# Homo sapiens MBLAC2 (Acyl-coenzyme A thioesterase MBLAC2) (entries 1 to 229 of 459)

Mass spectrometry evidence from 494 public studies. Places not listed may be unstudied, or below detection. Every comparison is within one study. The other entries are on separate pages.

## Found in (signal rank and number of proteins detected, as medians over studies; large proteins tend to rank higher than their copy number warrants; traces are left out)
blastocyst	no. 13 of 5800 (1 study)
2-cell embryo	no. 74 of 6100 (1 study)
CA1 region of hippocampus	no. 590 of 5300 (1 study)
perirhinal cortex	no. 600 of 4900 (1 study)
entorhinal cortex	no. 620 of 4800 (1 study)
vertebra bone marrow	no. 810 of 5400 (1 study)
temporal cortex	no. 880 of 4800 (2 studies, 720 to 1000)
pelvis bone marrow	no. 1000 of 5500 (1 study)
blood	no. 910 of 3400 (1 study)
cerebral cortex	no. 1200 of 5500 (5 studies, 660 to 1900)
hippocampal graft (Homo sapiens with Mus musculus)	no. 1600 of 7600 (1 study)
hippocampus	no. 1200 of 4100 (4 studies, 710 to 1800)
occipital artery	no. 1200 of 4200 (1 study)
medulloblastoma tumor	no. 1700 of 8300 (1 study)
substantia nigra	no. 1300 of 5000 (2 studies, 920 to 1800)
temporal artery	no. 1300 of 4200 (1 study)
ME-1 cells	no. 1500 of 5800 (1 study)
cerebellum	no. 1200 of 3700 (5 studies, 640 to 1700)
premotor cortex	no. 1300 of 3700 (1 study)
middle temporal gyrus	no. 1200 of 3200 (1 study)
prefrontal cortex	no. 2000 of 8500 (1 study)
brainstem	no. 1400 of 4000 (1 study)
iPSC-derived neurons	no. 1900 of 7500 (4 studies, 1600 to 3300)
proximal tubular epithelial cells	no. 1800 of 6400 (1 study)
LNCaP cells	no. 1600 of 5000 (8 studies, middle half 1400 to 1900)
cultured adipocytes	no. 1800 of 6000 (1 study)
iPSC-derived midbrain dopaminergic neurons	no. 1900 of 6800 (2 studies, 1700 to 2200)
craniopharyngioma	no. 1400 of 3600 (1 study)
valve interstitial cells	no. 2100 of 7600 (1 study)
thoracic aorta	no. 2100 of 6800 (1 study)
temporal lobe	no. 1500 of 3800 (1 study)
sensorimotor cortex	no. 1400 of 3200 (1 study)
pancreatic cancer cells	no. 1900 of 5900 (2 studies, 1500 to 2400)
brain	no. 1800 of 4700 (5 studies, 670 to 2300)
PSN1 cells	no. 2400 of 8900 (1 study)
Merkel cell carcinoma xenograft tumor (Homo sapiens with Mus musculus)	no. 2700 of 11000 (1 study)
subcutaneous adipose tissue	no. 1700 of 3900 (1 study)
Purkinje cells	no. 1600 of 3400 (1 study)
amygdala	no. 1100 of 1700 (1 study)
cortical organoids	no. 1900 of 4900 (3 studies, 1300 to 2000)
OVSAHO cells	no. 1900 of 5000 (1 study)
dentate gyrus	no. 1900 of 4900 (1 study)
skull bone marrow	no. 1800 of 4300 (1 study)
Ramos cells	no. 2300 of 6700 (2 studies, 1700 to 2900)
Flp-In T-REx 293 cells	no. 2600 of 8300 (1 study)
lung microvascular endothelial cells	no. 1900 of 4600 (1 study)
frontal cortex	no. 1800 of 3900 (4 studies, 610 to 2000)
NB1 cells	no. 2600 of 8300 (2 studies, 2500 to 2700)
PC-3 cells	no. 2300 of 6400 (9 studies, middle half 2100 to 3000)
induced neurons	no. 2400 of 6900 (4 studies, 2100 to 3200)
KYSE-270 cells	no. 2700 of 8300 (1 study)
iPSC-derived dopaminergic neurons	no. 2800 of 8800 (1 study)
trigeminal ganglion	no. 1400 of 2300 (1 study)
skin tumor	no. 2400 of 6500 (1 study)
white matter	no. 1800 of 3600 (3 studies, 1100 to 2200)
platelets	no. 1800 of 3500 (4 studies, 1600 to 2400)
iPSC-derived cardioids	no. 2100 of 4600 (1 study)
MAST109 cells	no. 2900 of 8700 (1 study)
BE(2)-C cells	no. 2700 of 7400 (1 study)
SK-N-BE(2) cells (Homo sapiens with Human alphaherpesvirus 3)	no. 2300 of 5600 (1 study)
motor cortex	no. 1700 of 3000 (1 study)
VCaP cells	no. 2700 of 7100 (1 study)
KCNR cells	no. 3000 of 8700 (1 study)
WaGa cells (Homo sapiens with Merkel cell polyomavirus)	no. 2000 of 4000 (1 study)
differentiated neural progenitor cells	no. 2400 of 5900 (1 study)
Kasumi-1 cells	no. 2300 of 5200 (2 studies, 2200 to 2400)
medulloblastoma	no. 2800 of 7700 (2 studies, 1700 to 3900)
hepatic stellate cells	no. 2600 of 6400 (1 study)
soleus muscle	no. 2200 of 4700 (2 studies, 2100 to 2300)
leukemic stem/progenitor cells	no. 2900 of 7800 (1 study)
olfactory bulb	no. 1800 of 3000 (2 studies, 1500 to 2100)
SK-MEL-28 cells	no. 3400 of 11000 (1 study)
HBLAK cells	no. 1600 of 2400 (1 study)
bronchoalveolar lavage fluid	no. 2200 of 4600 (1 study)
epidermis of skin equivalent	no. 2000 of 3700 (1 study)
SU.86.86 cells	no. 2900 of 7900 (1 study)
hepatocytes	no. 2200 of 4500 (5 studies, 1800 to 2400)
Mast97 cells	no. 3100 of 8700 (1 study)
Ewing sarcoma cells	no. 2900 of 7300 (1 study)
TEX cells	no. 2800 of 6800 (1 study)
MKL-1 cells (Homo sapiens with Merkel cell polyomavirus)	no. 2100 of 3900 (1 study)
iPSC-derived cortical neurons	no. 2500 of 5500 (2 studies, 830 to 4200)
patient-derived tumoroids	no. 2800 of 6600 (1 study)
bile duct	no. 2400 of 4600 (1 study)
SW1463 cells	no. 3200 of 8600 (1 study)
pancreas	no. 2600 of 5500 (2 studies, 2000 to 3100)
RS4;11 cells	no. 2700 of 5800 (1 study)
LNCaP AI cells	no. 2900 of 6700 (1 study)
intestine	no. 1800 of 2600 (1 study)
SaOS-2 cells	no. 2900 of 7000 (1 study)
mobilized peripheral blood CD34+ cells	no. 3200 of 8300 (1 study)
N/TERT-1 keratinocytes	no. 2900 of 6900 (1 study)
pancreatic islets	no. 2700 of 5800 (2 studies, 2500 to 2900)
parietal cortex	no. 2200 of 3700 (1 study)
TT cells	no. 3200 of 8100 (1 study)
adipose tissue mast cells	no. 2000 of 3000 (1 study)
prostate cancer cells	no. 3500 of 9600 (1 study)
ES-2 cells	no. 2500 of 4800 (1 study)
UPMD2 cells	no. 2000 of 3200 (1 study)
bladder cancer cell lines	no. 2500 of 4900 (1 study)
cervical squamous cell carcinoma cells	no. 2900 of 6300 (1 study)
exocrine pancreas	no. 3000 of 6700 (1 study)
glioblastoma	no. 3300 of 8300 (2 studies, 3200 to 3500)
UM-UC-3 cells	no. 2600 of 5200 (1 study)
MCF10A cells	no. 3100 of 7200 (5 studies, 2500 to 3700)
MOLM-13 cells	no. 3200 of 7600 (2 studies, 2800 to 3600)
skin mast cells	no. 2000 of 2900 (1 study)
osteosarcoma cells	no. 3100 of 7100 (1 study)
keratinocytes	no. 2400 of 4300 (1 study)
SK-N-BE(2) cells	no. 3000 of 6600 (2 studies, 2400 to 3600)
pheochromocytoma cells	no. 2200 of 3600 (1 study)
limbal epithelial stem cells	no. 2400 of 4100 (1 study)
kidney cortex	no. 2900 of 6200 (1 study)
adipocytes	no. 2300 of 3700 (2 studies, 1800 to 2800)
meninges	no. 2100 of 3100 (1 study)
skin organoid epidermis	no. 3100 of 7100 (1 study)
blood platelets	no. 2400 of 4100 (1 study)
3D bone model	no. 2200 of 3300 (1 study)
H460 cells	no. 3000 of 6500 (1 study)
liver	no. 2600 of 4700 (6 studies, 1700 to 3200)
astrocytes (Homo sapiens with Human immunodeficiency virus 1 with Severe acute respiratory syndrome coronavirus 2)	no. 2800 of 5600 (1 study)
anterior lens capsule	no. 2800 of 5500 (1 study)
NCI-H2030 cells	no. 3000 of 6200 (1 study)
coronary artery endothelial cells	no. 2100 of 3100 (1 study)
iPSC-derived midbrain progenitor cells	no. 3100 of 6700 (1 study)
GAMG cells	no. 3300 of 7400 (1 study)
A549 cells (Homo sapiens with Influenza B virus)	no. 2800 of 5300 (1 study)
JHOC-5 cells	no. 2700 of 5100 (1 study)
adrenal gland	no. 3200 of 6900 (2 studies, 2500 to 3900)
22Rv1 cells	no. 3100 of 6300 (4 studies, 1800 to 3600)
RC-K8 cells	no. 3400 of 7800 (1 study)
bone marrow plasma cells	no. 2400 of 3900 (1 study)
astrocytes (Homo sapiens with Severe acute respiratory syndrome coronavirus 2)	no. 2900 of 5600 (1 study)
SKM-1 cells	no. 3000 of 6000 (1 study)
NCI-H929 cells	no. 3600 of 8500 (1 study)
granulosa cells	no. 2500 of 4000 (2 studies, 2200 to 2700)
OV231 cells	no. 3300 of 7200 (1 study)
A431 cells	no. 3100 of 6200 (2 studies, 2600 to 3600)
SH-SY5Y cells	no. 3500 of 8000 (10 studies, middle half 3400 to 4300)
osteoblasts	no. 3300 of 7100 (1 study)
melanoma	no. 3400 of 7300 (3 studies, 3300 to 3400)
kidney tubulointerstitium	no. 3300 of 6800 (1 study)
retinal pigment epithelium	no. 3400 of 7100 (1 study)
H4 neuroglioma cells	no. 2400 of 3500 (1 study)
COR-L24 cells	no. 3700 of 8500 (1 study)
cerebral organoids	no. 3300 of 6800 (5 studies, 1800 to 5200)
astrocytes	no. 3000 of 5600 (1 study)
MIA PaCa-2 cells	no. 3300 of 6800 (5 studies, 1300 to 4200)
bone marrow mesenchymal stem cells	no. 3400 of 7100 (1 study)
HepG2 cells	no. 3600 of 7700 (13 studies, middle half 3000 to 4000)
OCI-AML2 cells	no. 2700 of 4400 (1 study)
A673 cells	no. 3300 of 6300 (1 study)
ML-2 cells	no. 3100 of 5800 (1 study)
breast	no. 3500 of 7300 (1 study)
HEK293 cells	no. 3500 of 7100 (27 studies, middle half 3100 to 4000)
iPSC-derived macrophages	no. 4000 of 9100 (1 study)
PLB-985 cells	no. 3200 of 5900 (1 study)
SK-N-BE(2)-C cells	no. 2800 of 4700 (1 study)
HEK293 Flp-In cells	no. 3800 of 8400 (1 study)
WM239A cells	no. 3500 of 7200 (1 study)
K562 cells	no. 3600 of 7400 (12 studies, middle half 3400 to 4000)
A2780 cells	no. 3300 of 6300 (2 studies, 2700 to 3900)
MV4-11 cells	no. 3500 of 6700 (5 studies, 2600 to 4000)
JJN-3 cells	no. 3900 of 8400 (1 study)
peripheral blood leukemia cells	no. 3200 of 5600 (3 studies, 2700 to 3500)
AML cells	no. 3300 of 5800 (4 studies, 2800 to 3800)
iPSC-derived endothelial cells	no. 3500 of 6700 (1 study)
midbrain organoids	no. 3400 of 6300 (1 study)
HCT116 cells	no. 3700 of 7400 (7 studies, 3100 to 5900)
THP-1 cells	no. 3000 of 4800 (5 studies, 2500 to 4400)
skin	no. 2900 of 4500 (2 studies, 2500 to 3400)
HAP1 cells	no. 3800 of 7400 (6 studies, 1900 to 4800)
293T cells	no. 3800 of 7600 (1 study)
cultured cancer cells	no. 4000 of 8300 (1 study)
A375 cells	no. 3400 of 6100 (9 studies, middle half 3000 to 3800)
MOLT-4 cells	no. 3300 of 5600 (2 studies, 3000 to 3500)
MEL202 R625G-DEG cells	no. 3900 of 7900 (1 study)
H1299 cells	no. 3800 of 7500 (2 studies, 3200 to 4400)
CD4+ T cells	no. 3900 of 7700 (2 studies, 2700 to 5100)
T-REx-293 cells	no. 4200 of 8900 (1 study)
primary hepatocytes	no. 3300 of 5400 (2 studies, 3200 to 3300)
HEK293T cells (Homo sapiens with Severe acute respiratory syndrome coronavirus 2)	no. 3200 of 5200 (1 study)
colon goblet cells	no. 3700 of 6800 (1 study)
U-937 cells	no. 3600 of 6400 (3 studies, 3500 to 3600)
Jurkat cells	no. 3700 of 7000 (8 studies, middle half 3000 to 4300)
pelvis	no. 3300 of 5400 (1 study)
MDA-MB-231 cells	no. 3600 of 6500 (10 studies, middle half 3400 to 4600)
placenta barrier model	no. 3800 of 7000 (1 study)
293T cells (Homo sapiens with Severe acute respiratory syndrome coronavirus 2)	no. 3900 of 7600 (1 study)
giant cell tumor of bone cells	no. 3800 of 7000 (1 study)
HL-60 cells	no. 3400 of 5700 (3 studies, 2400 to 3600)
liver sinusoidal endothelial cells	no. 3700 of 6800 (1 study)
iPSC-derived cardiomyocytes	no. 4700 of 11000 (1 study)
skin fibroblasts	no. 3900 of 7300 (2 studies)
BT-549 cells	no. 3900 of 7200 (2 studies, 3300 to 4400)
LS180 cells	no. 4700 of 11000 (1 study)
Flp-In 293 cells	no. 4000 of 7700 (1 study)
myocardium	no. 3500 of 6000 (1 study)
OCI-AML3 cells	no. 3300 of 5200 (2 studies, 2700 to 3900)
HEK293A cells	no. 3000 of 4400 (1 study)
Huh7 xenograft tumor (Homo sapiens with Mus musculus)	no. 3000 of 4400 (1 study)
cholangiocytes	no. 4000 of 7500 (1 study)
skull	no. 3300 of 5100 (1 study)
hTERT RPE-1 cells	no. 3900 of 7100 (3 studies, 1300 to 5500)
OCI-AML5 cells	no. 3500 of 5900 (1 study)
SUM159PT cells	no. 3600 of 6000 (4 studies, 3000 to 4800)
SK-BR-3 cells	no. 3400 of 5600 (1 study)
cancer-associated fibroblasts	no. 3800 of 6700 (2 studies, 3300 to 4300)
A375R cells	no. 3500 of 5600 (1 study)
U-87 MG cells	no. 4100 of 7900 (2 studies)
right atrium	no. 3400 of 5200 (2 studies, 3200 to 3500)
EOL-1 cells	no. 3600 of 5900 (1 study)
articular chondrocytes	no. 4000 of 7200 (1 study)
U1 cells (Homo sapiens with Human immunodeficiency virus 1)	no. 3700 of 6400 (1 study)
HaCaT cells	no. 4300 of 8400 (3 studies, 1400 to 4700)
DLD-1 cells	no. 4400 of 8900 (3 studies, 3800 to 4800)
HBEC3-KT cells	no. 3200 of 4600 (1 study)
brain endothelial cells	no. 4300 of 8500 (1 study)
OVCAR-3 cells	no. 4000 of 7300 (1 study)
colon organoids	no. 4000 of 7500 (1 study)
Huh7 cells (Homo sapiens with Severe acute respiratory syndrome coronavirus 2)	no. 4100 of 7600 (1 study)
HT-1080 cells	no. 4200 of 8200 (3 studies, 3500 to 4500)
PL-21 cells	no. 3600 of 5700 (1 study)
GSC456 glioblastoma stem cells	no. 3900 of 7000 (1 study)
SK-MEL-2 cells	no. 3800 of 6600 (1 study)
foreskin fibroblasts	no. 4000 of 7200 (1 study)
Hs 578T cells	no. 3600 of 5800 (1 study)
AML blasts	no. 3600 of 5800 (2 studies, 3400 to 3700)
SW480 cells	no. 4200 of 7900 (1 study)